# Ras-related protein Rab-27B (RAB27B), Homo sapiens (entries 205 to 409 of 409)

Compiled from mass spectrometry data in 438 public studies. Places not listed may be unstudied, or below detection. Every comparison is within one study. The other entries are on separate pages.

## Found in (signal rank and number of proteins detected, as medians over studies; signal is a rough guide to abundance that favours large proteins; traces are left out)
• RD cells; #3800 of 7700 (2 studies, 3100 to 4600)
• GAMG cells; #3700 of 7000 (2 studies, 3200 to 4100)
• nasal epithelium ALI culture (Homo sapiens with Severe acute respiratory syndrome coronavirus 2); #2900 of 4300 (1 study)
• U937 cells; #3400 of 5800 (5 studies, 2200 to 3800)
• A549-ACE2 cells (Homo sapiens with Severe acute respiratory syndrome coronavirus 2); #3400 of 6000 (2 studies, 3300 to 3600)
• A549 cells (Homo sapiens with Simian adenovirus Y25 with Severe acute respiratory syndrome coronavirus 2); #3500 of 6400 (1 study)
• SET-2 cells; #3400 of 5900 (1 study)
• HepG2 cells; #4000 of 8000 (4 studies, 2400 to 5500)
• CD4+CCR6+ T cells; #3100 of 5000 (1 study)
• A549-ACE2 cells (Homo sapiens with Severe acute respiratory syndrome-related coronavirus); #3400 of 5700 (1 study)
• U1 cells (Homo sapiens with Human immunodeficiency virus 1); #3600 of 6400 (1 study)
• A549-ACE2 cells; #3500 of 6000 (2 studies, 3400 to 3500)
• H4 cells; #3200 of 5100 (1 study)
• jejunal enterocytes; #3500 of 6200 (1 study)
• MDA-MB-231 cells; #3800 of 7000 (9 studies, middle half 1700 to 5000)
• nasal epithelium ALI culture; #3000 of 4300 (1 study)
• OE33 cells; #3400 of 5500 (1 study)
• HaCaT cells (Homo sapiens with Human alphaherpesvirus 1); #3500 of 5800 (1 study)
• colorectal adenoma; #3300 of 5200 (2 studies)
• HEK293 cells; #4000 of 7500 (3 studies, 2000 to 4500)
• NCI-H2030 cells; #4100 of 7900 (1 study)
• PSN1 cells; #4400 of 8900 (1 study)
• iPSC-derived midbrain dopaminergic neurons; #3800 of 6800 (2 studies, 3600 to 4000)
• colon organoids; #4000 of 7500 (1 study)
• fibroblasts (Homo sapiens with Human betaherpesvirus 5); #3900 of 6900 (1 study)
• cultured cancer cells; #4300 of 8300 (1 study)
• bronchoalveolar lavage fluid; #3200 of 4600 (1 study)
• SK-MEL-28 cells; #5000 of 11000 (1 study)
• COR-L24 cells; #4400 of 8500 (1 study)
• 1321N1 cells; #5000 of 11000 (1 study)
• granulosa cells; #3600 of 5700 (1 study)
• KM12 cells; #3900 of 6700 (1 study)
• SK-BR-3 cells; #3600 of 5600 (3 studies, 2100 to 3700)
• fibroblasts; #4000 of 6800 (1 study)
• glioma stem cells; #4500 of 8500 (2 studies, 4200 to 4800)
• BE(2)-C cells; #4200 of 7400 (1 study)
• hepatic stellate cells; #3900 of 6400 (1 study)
• A549 cells (Homo sapiens with Human adenovirus C serotype 5); #3700 of 5600 (1 study)
• gingival fibroblasts (Homo sapiens with Human alphaherpesvirus 1); #3500 of 5200 (1 study)
• gastric cancer cell lines; #4300 of 7500 (1 study)
• Hs 578T cells; #3800 of 5800 (1 study)
• soleus muscle; #3900 of 5800 (1 study)
• T47D cells; #4100 of 6200 (2 studies, 3700 to 4500)
• AsPC-1 cells; #4300 of 6700 (1 study)
• placenta barrier model; #4400 of 7000 (1 study)
• 22Rv1 cells; #4100 of 6100 (2 studies, 3200 to 5100)
• KM12SM cells; #4400 of 6700 (1 study)
• SNU-C5 cells (Homo sapiens with Escherichia coli); #5200 of 9100 (1 study)
• KM12C cells; #4500 of 6800 (1 study)
• SNU-C5 cells; #4900 of 8000 (1 study)
• osteoblasts; #4700 of 7100 (1 study)
• CD34+ hematopoietic stem/progenitor cells; #4700 of 7000 (1 study)
• KYSE-270 cells; #5100 of 8300 (1 study)
• synovial membrane; #4700 of 7000 (1 study)
• LNCaP cells; #5500 of 8800 (1 study)
• Caco-2 cells; #5100 of 7400 (1 study)
• Caco-2 cells (Homo sapiens with Severe acute respiratory syndrome coronavirus 2); #5100 of 7400 (1 study)
• lentoid bodies; #5600 of 8700 (1 study)
• ovarian tumor; #6100 of 8900 (1 study)
• T-REx-293 cells; #6200 of 8900 (1 study)

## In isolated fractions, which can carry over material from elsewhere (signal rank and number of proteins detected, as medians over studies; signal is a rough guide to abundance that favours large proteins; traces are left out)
• seminal plasma, extracellular vesicles; #99 of 2200 (1 study)
• platelets, extracellular vesicles; #74 of 570 (2 studies, 70 to 79)
• platelets, secretome; #150 of 1900 (1 study)
• A549 cells, late endosomes (Homo sapiens with Influenza A virus); #340 of 7200 (1 study)
• SUM159PT cells, lipid droplets; #110 of 620 (1 study)
• blood plasma, extracellular vesicles; #150 of 1200 (6 studies, 42 to 230)
• A549 cells, early endosomes (Homo sapiens with Influenza A virus); #580 of 7400 (1 study)
• urine, extracellular vesicles; #310 of 1700 (2 studies, 140 to 470)
• neuroblastoma xenograft, plasma membrane; #500 of 4400 (1 study)
• engineered vascular tissue, soluble extract; #790 of 8100 (1 study)
• NB-EBC1 cells, plasma membrane; #710 of 5000 (1 study)
• trophectoderm stem cells, extracellular vesicles; #530 of 2300 (1 study)
• ARPE-19 cells, late endosomes; #570 of 2400 (1 study)
• MCF10A cells, extracellular vesicles; #530 of 2100 (1 study)
• bronchial epithelial cells, mucus; #790 of 4000 (1 study)
• MCF7 cells, membrane and organelle fraction; #540 of 1800 (1 study)
• C91/PL cells, virions (Homo sapiens with Human T-lymphotropic virus 1); #580 of 2100 (1 study)
• nasal epithelial cells, mucus; #840 of 4000 (1 study)
• trophectoderm stem cells, nanovesicles; #610 of 2100 (1 study)
• MIA PaCa-2 cells, membranes; #660 of 2300 (1 study)
• engineered vascular tissue, ECM-enriched extract (guanidine); #1200 of 7800 (1 study)
• PANC-1 cells, extracellular vesicles; #730 of 2500 (1 study)
• angular gyrus, Sarkosyl-soluble fraction; #960 of 4000 (1 study)
• amniotic fluid, extracellular vesicles; #1000 of 4100 (2 studies, 780 to 1300)

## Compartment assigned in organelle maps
• endoplasmic reticulum; iNeurons
• plasma membrane; A549 cells

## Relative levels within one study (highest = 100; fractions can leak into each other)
• pleura cancer cell lines 100, biliary tract cancer cell lines 47, autonomic ganglia cancer cell lines 42, urinary tract cancer cells 38, down to soft tissue cancer cell lines 4
• BT-549 cells 100, HCC70 cells 40, SK-BR-3 cells 32, HCC1954 cells 24, down to HCC1569 cells 13
• HCC1419 cells 100, SUM149PT cells 47, T47D cells 40, MCF7 cells 35, down to CAL-51 cells 10
• BT-549 cells 100, MDA-MB-453 cells 89, MDA-MB-468 cells 48, SUM185PE cells 43, down to HCC1599 cells 17
• KG-1a cells 100, KG-1 cells 98, HEL92.1.7 cells 76, SET-2 cells 24, down to Kasumi-1 cells 5
• SK-MEL-1 cells 100, G-361 cells 47, SK-MEL-3 cells 40, SH-4 cells 26, down to A375 cells 2
• MOLT-13 cells 100, P12-ICHIKAWA cells 44, MOLT-14 cells 35, CCRF-HSB-2 cells 28, down to P30-OHKUBO cells 3
• TT cells 100, SU.86.86 cells 91, COR-L24 cells 68, KYSE-270 cells 35
• fractions of trophectoderm stem cells: extracellular vesicles 100, nanovesicles 62, whole 10
• SNU-387 cells 100, HuH-1 cells 67, PH5CH hepatocytes 42, PLC/PRF/5 cells 26, down to HLE cells 11
• MCF7 cells 100, BLM cells 22, NCI-H1975 cells 16, NCI-H2030 cells 13, down to LPS141 cells 5
• MIA PaCa-2 cells 100, HPAC cells 26, AsPC-1 cells 13, SW1990 cells 2, down to Panc 10.05 cells 1
• SNU-387 cells 100, HuH-1 cells 68, PH5CH cells 43, PH5CM-LTb1 cells 40, down to HLE cells 11
• GIN8 cells 100
• GIN8 cells membranes 100, astrocytes membranes 23, GIN31 cells membranes 22
• K562 cells 100, NOMO-1 cells 60, MOLM-16 cells 8
• BT-549 cells 100, MCF10A cells 56, MDA-MB-231 cells 4

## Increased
• human 1BR3-hTERT immortalized fibroblasts | 6 Gy irradiation (48 h) vs untreated, in PBRM1 knockout cells | 1.9-fold (n=2)
• human A431 epidermoid carcinoma cells | gefitinib (48 h) vs untreated, both with control siRNA | 1.3-fold (n=3)
• extracellular vesicles isolated from human amniotic fluid | term vs second trimester gestation | 2.8-fold (n=6)
• primary human brain astrocytes cultured from healthy cortical tissue | SARS-CoV-2 infection vs mock | 1.6-fold (n=3)
• primary human brain astrocytes cultured from healthy cortical tissue | HIV-1 and SARS-CoV-2 co-infection vs mock | 1.6-fold (n=3)
• high-abundance-protein-depleted serum from adult humans | COVID-19 patients vs healthy controls | 1.9-fold (n=7)
• human BT-549 breast cancer cells vs human MCF-10A breast epithelial cells | BT-549 triple-negative breast cancer cells vs non-tumorigenic MCF-10A cells | 1.8-fold (n=9)
• cultured human cancer cells carrying mutant p53 R273H | p62 knockdown vs control shRNA | 1.7-fold (n=2)
• cultured human cancer cells carrying mutant p53 R273H | p53 and p62 double knockdown vs control shRNA | 1.8-fold (n=2)
• cultured human cells (FamB set) | Torin plus ATR inhibitor vs Torin alone | 2.3-fold (n=4)
• cultured human cells | STM METTL3 inhibitor vs DMSO | 2-fold (n=4)
• microdissected parenchymal regions of pancreas from pancreatic ductal adenocarcinoma patients | neoplastic parenchyma vs histologically healthy acinar parenchyma | 1.8-fold (n=9)
• human HEK293 cells | COX6B1 knockout vs wild type | 1.7-fold (n=3)
• human HEK293 cells | ATP5F1B knockout vs wild type | 1.7-fold (n=3)
• human HFF-1 foreskin fibroblasts | HCMV infection (72 h) vs mock, in wild-type cells | 3.1-fold (n=4)
• human HFF-1 foreskin fibroblasts | HCMV infection (48 h) vs mock, in ZAP knockout cells | 2-fold (n=4)
• human HFF-1 foreskin fibroblasts | HCMV infection (72 h) vs mock, in ZAP knockout cells | 1.7-fold (n=4)
• human HT-1080 fibrosarcoma cells | miR-940 overexpression vs control pre-miR transfection | 6.8-fold (n=4)
• human HT-1080 fibrosarcoma cells | RSL3 vs vehicle (DMSO) | 1.3-fold (n=3)
• NP-40-soluble fraction of human IMR90 lung fibroblasts | replicative senescent vs proliferative | 3.5-fold (n=4)
• NP-40-soluble fraction of human IMR90 lung fibroblasts | replicative senescent vs proliferative, both ATP-supplemented | 3.7-fold (n=4)
• total lysate of human IMR90 lung fibroblasts | replicative senescent vs proliferative | quantified only in Senescent (n=4)
• proliferative early-passage human IMR90 lung fibroblasts | Inflachromene (5 days) vs untreated | quantified only in Inflachromene (n=3)
• human IMR90 lung fibroblasts | replicative senescence vs proliferative cells | quantified only in Senescent (n=4)
• infrarenal abdominal aorta tissue from human adults | aneurysm tissue without thrombus vs control aorta | 6.3-fold (n=5)
• small extracellular vesicles from the supernatant of human iPSC-derived astrocytes | TNFα and IL-1β stimulation (7 days) vs unstimulated | quantified only in TNFα+IL-1β D7 (n=5)
• human induced pluripotent stem cells differentiated into keratinocytes in culture | day 17 of differentiation vs day 0 | quantified only in Day 17 (n=5)
• human KOLF2.1J iPSCs differentiated into neurons in culture | day 21 of neuronal differentiation vs undifferentiated iPSCs | quantified only in day 21 (n=5)
• human KOLF2.1J iPSCs differentiated into neurons in culture | day 28 of neuronal differentiation vs undifferentiated iPSCs | quantified only in day 28 (n=5)
• human jejunal enteroids derived from adult stem cells | apical-out suspension culture vs Matrigel culture, both in differentiation medium for 6 days | 1.9-fold (n=4)
• human JMSU1 bladder cancer cells | erdafitinib-resistant vs parental | 3.4-fold (n=3)
• human K562 cells with SNORD91A gene inactivated | PMA vs untreated, in SNORD91A-inactivated cells | quantified only in SNORD91A KO PMA (n=4)
• human K562 chronic myeloid leukemia cells and their imatinib-resistant derivative ImR | imatinib-resistant ImR vs parental K562, both drug-free | 2-fold (n=4)
• human MCF7 breast cancer cells | STARD7 shRNA knockdown vs control shRNA | 2-fold (n=3)
• human MCF7 breast cancer cells | long-term estrogen-deprived (LTED) vs parental, both serum-starved and unstimulated | 1.7-fold (n=3)
• human MCF7 breast cancer cells | tamoxifen-resistant (TAMR) vs parental, both serum-starved and unstimulated | 3.1-fold (n=3)
• human MCF7 breast cancer cells | long-term estrogen-deprived (LTED) cells in their own estrogen-free medium vs parental cells in normal medium | 1.9-fold (n=3)
• human MCF7 breast cancer cells | tamoxifen-resistant (TAMR) cells with 4-hydroxytamoxifen vs parental cells in normal medium | 3.5-fold (n=3)
• human MCF7 breast cancer cells | long-term estrogen deprivation vs parental regular medium | 2.5-fold (n=3)
• human MDA-MB-231 breast cancer cells | palbociclib (7 days) vs DMSO, in serum-containing medium | 2.3-fold (n=2)
• human MDA-MB-231 breast cancer cells | palbociclib (7 days) vs DMSO, serum-free medium for the last 24 h | 2-fold (n=3)
• human MDA-MB-231 triple-negative breast cancer cells | radioresistant vs parental (radiosensitive) | 9-fold (n=3)
• pancreatic cells differentiated in vitro from human embryonic stem cell line HUES8 | day 59 duct-like organoids vs day 13 pancreatic progenitors | 4.4-fold (n=3)
• human PaTu-8902 pancreatic cancer cells | 500 nM brequinar (7 days) vs DMSO | 3.4-fold (n=3)
• human PaTu-8902 pancreatic cancer cells | 5 uM brequinar (7 days) vs DMSO | 4.1-fold (n=3)
• human PC3 prostate cancer cells vs human RWPE-1 benign prostate epithelial cells | PC3 prostate cancer cells vs benign RWPE-1 cells, both in MEM | 7.3-fold (n=3)
• single human PC3 prostate cancer cells | cisplatin-induced drug-resistant cells vs parental | 2.9-fold (n=72)
• human ReNcell neural stem cells differentiated into neurons | day 3 vs day 0 of neuronal induction, 2D culture | 1.4-fold (n=2)
• human ReNcell neural stem cells differentiated into neurons | day 8 vs day 0 of neuronal induction, 2D culture | 2.4-fold (n=2)
• human RPE1 cells arrested in G1 with palbociclib | enlarged cells vs contact-inhibited cells, both in palbociclib for 6 days | 1.4-fold (n=3)
• human SH-SY5Y neuroblastoma cells | differentiated vs undifferentiated, wild type | 4.1-fold (n=3)
• human SH-SY5Y neuroblastoma cells | retinoic acid in 3% FBS for 6 days vs undifferentiated | 4.4-fold (n=3)
• vastus lateralis skeletal muscle of adult men | long-term endurance training vs untrained, in men | 1.7-fold (n=9)
• full-thickness skin biopsies from leg wounds of healthy older adults | 2 days after wounding vs 1 day after wounding | 1.3-fold (n=14)
• human SUM159 breast cancer cells | MZ1-resistant vs parental | 1.7-fold (n=4)
• human SW1222 colorectal cancer cells | hypoxia vs normoxia, both at pH 6.4 | 1.8-fold (n=3)
• tissue-engineered human veins | reconditioning with whole blood vs decellularized | 3.9-fold (n=15)

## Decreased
• human Calu-3 lung adenocarcinoma cells | alpha variant SARS-CoV-2 (7 days) vs not infected | 1.3-fold (n=3)
• brain microvessels isolated from post-mortem human cortex | development group (neonates and infants) vs children and adults | 3.2-fold (n=10)
• extracellular vesicles isolated from the interstitium of human colon tissue | colon tumour vs non-tumour mucosa | 3.8-fold (n=10)
• secreted proteins in conditioned medium of cultured human cells | STM METTL3 inhibitor vs DMSO | 1.3-fold (n=4)
• patient-derived GNS166 glioma stem cells cultured as adherent neural stem cell cultures | 5 µM FRB56 vs untreated | 1.5-fold (n=4)
• human HCC827 lung adenocarcinoma cells | gefitinib-resistant HCC827/GR vs parental HCC827 | 3.4-fold (n=3)
• human HCT116 cells with auxin-inducible degron-tagged UPF1 | auxin-induced UPF1 depletion (18 h) vs DMSO | 1.6-fold (n=5)
• human HT-1080 cells | NCGC-6782 (1 µM, 24 h) vs DMSO | 1.9-fold (n=4)
• human HT-1080 cells | PSTK knockout vs wild type, both treated with BSO | 1.6-fold (n=5)
• human induced pluripotent stem cells differentiated into keratinocytes in culture | passage 0 vs day 17 of differentiation | 1.8-fold (n=5)
• human imatinib-resistant ImR K562 cells transduced with shRNA | LIN28A shRNA knockdown vs scrambled shRNA | 2.1-fold (n=3)
• human KGN granulosa tumor cells | PUM2 siRNA vs non-targeting siRNA | 1.6-fold (n=3)
• early-stage non-small cell lung cancer tumours | squamous cell carcinoma vs adenocarcinoma | 1.8-fold (n=32)
• early-stage non-small cell lung cancer tumours | large cell carcinoma vs adenocarcinoma | 1.6-fold (n=22)
• early-stage non-small cell lung cancer tumours | large cell neuroendocrine carcinoma vs adenocarcinoma | 2.3-fold (n=10)
• human LX-2 hepatic stellate cell line lysates | TGF-β1 vs untreated | 2.7-fold (n=6)
• FACS-sorted green-labelled human M1B26 cells (transformed MCF10A derivative) vs FACS-sorted red-labelled human MCF10A breast epithelial cells | transformed M1B26 cells vs MCF10A cells | 1.6-fold (n=5)
• human MDA-MB-231 breast cancer cells vs human MCF-10A breast epithelial cells | MDA-MB-231 triple-negative breast cancer cells vs non-tumorigenic MCF-10A cells | 13-fold (n=9)
• primary human myotubes differentiated in culture from skeletal muscle myoblasts in serum-free medium | IGF1 supplementation vs none, day 3 of differentiation | 1.9-fold (n=4)
• human pancreatic ductal adenocarcinoma cells | sotorasib (3 days) vs DMSO | 2.4-fold (n=3)
• human RPE1 cells arrested in G1 with palbociclib | palbociclib alone (enlarged) vs palbociclib plus Torin1 for 6 days | 1.3-fold (n=3)
• retinoic acid-differentiated human SH-SY5Y neuroblastoma cells | BCH-HSP-C01 vs DMSO vehicle, in AP4B1 wild type cells | 1.5-fold (n=6)
• human SH-SY5Y neuroblastoma cells | heterozygous USP7 knockout vs wild type, differentiated | 2-fold (n=3)

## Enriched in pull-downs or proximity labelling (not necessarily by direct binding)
• anti-HA pull-downs of ER-enriched post-mitochondrial fractions from human A549 cells | calnexin-HA pull-down vs untagged-cell pull-down, mock-infected | quantified only in CNX-HA mock (n=6)
• streptavidin pull-downs of biotinylated proteins from CD9-knockout human A549 lung epithelial cells | CD9-TurboID vs cytosolic TurboID, 30 min biotin | quantified only in CD9 uninfected 30 min (n=3)
• streptavidin pull-downs of biotinylated proteins from CD9-knockout human A549 lung epithelial cells | CD9-TurboID vs cytosolic TurboID, 60 min biotin | quantified only in CD9 uninfected 60 min (n=3)
• streptavidin pull-downs of biotinylated proteins from CD9-knockout human A549 lung epithelial cells | CD9-TurboID vs cytosolic TurboID, 240 min biotin | 16-fold (n=3)
• anti-AAK1 immunoprecipitates from human hTERT RPE1 cells | anti-AAK1 IP from wild-type vs AAK1 knockout cells | 4.3-fold (n=4)
• primary high-grade serous ovarian cancer cells derived from patient ascites and cultured ex vivo | 3D spheres enriched for cancer stem cells vs adherent 2D culture | 2.5-fold (n=10)
• StcE E447D mucin pull-downs from human SK-BR-3 breast cancer cell lysate vs human SK-BR-3 breast cancer cell lysate | StcE E447D pull-down vs unenriched lysate | 11-fold (n=3)

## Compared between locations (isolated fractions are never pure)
• Homo sapiens A549 cells | late vs early endosomes, infected without amphotericin B | 2.3-fold higher (n=3)
• extracellular vesicles isolated by density gradient from postmortem brain tissue of individuals with Alzheimer's disease | density fraction 4 (endo-lysosomal-enriched EVs) vs fraction 1 (plasma membrane-enriched EVs) | 1.8-fold lower (n=8)
• extracellular vesicles isolated by density gradient from postmortem brain tissue of individuals with Alzheimer's disease | density fraction 7 (mitochondria-enriched EVs) vs fraction 4 (endo-lysosomal-enriched EVs) | 1.8-fold lower (n=8)
• archival FFPE triple-negative breast cancer tissue, laser-microdissected cellular neighborhoods | immune-enriched vs tumor-enriched cellular neighborhood | 2.1-fold higher (n=4)
• Homo sapiens CD4+ T cells | membrane/organelle fraction vs cytosol, resting cells | 4.2-fold higher (n=3)
• laser-capture microdissected formalin-fixed lung tissue from humans | epithelium overlying fibroblastic foci vs IPF alveoli | 2.2-fold higher (n=11)
• Homo sapiens | HepG2 cells vs PH5CH hepatocytes | 2.8-fold lower (n=3)
• Homo sapiens | HLE cells vs PH5CH hepatocytes | 3.8-fold lower (n=3)
• Homo sapiens | MCF-7 vs HEK293 cells | 8.7-fold higher (n=3)
• Homo sapiens | ductal organoids vs exocrine tissue | 3.6-fold higher (n=2)
• Homo sapiens | islets vs exocrine tissue, non-pregnant | 4.3-fold lower (n=6)
• Homo sapiens trophectoderm stem cells | extruded nanovesicles vs whole cell lysate | 5.6-fold higher (n=5)
• Homo sapiens trophectoderm stem cells | extracellular vesicles vs whole cell lysate | 10-fold higher (n=6)
• laser-microdissected formalin-fixed post-mortem human brain tissue | white matter vs cortex in control brain | quantified only in control cortex (n=3)

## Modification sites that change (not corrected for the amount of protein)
• S203 phosphorylation (O00194): human pancreatic ductal adenocarcinoma cells | copanlisib plus subasumstat (24 h) vs vehicle control (24 h) | 2.1-fold higher (n=3)